## Lysophosphatidylglycerol acyltransferase 1 (LPGAT1) in Gallus gallus

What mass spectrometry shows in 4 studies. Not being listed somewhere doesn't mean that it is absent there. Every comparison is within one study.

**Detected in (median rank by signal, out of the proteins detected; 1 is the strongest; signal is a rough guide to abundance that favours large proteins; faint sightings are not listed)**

• liver; no. 2400 of 5300 (1 study)
• brain; no. 3800 of 6300 (1 study)
• chondrogenic micromass culture; no. 3700 of 5900 (1 study)

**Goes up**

• day 6 vs day 1 of chondrogenic culture, in chondrogenic micromass cultures from chicken embryonic limb bud chondroprogenitor cells: 1.6x (n=3)

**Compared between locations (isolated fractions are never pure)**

• migrasomes (collagen) vs cell body, in Gallus gallus embryo cells: 3.4x higher (n=3)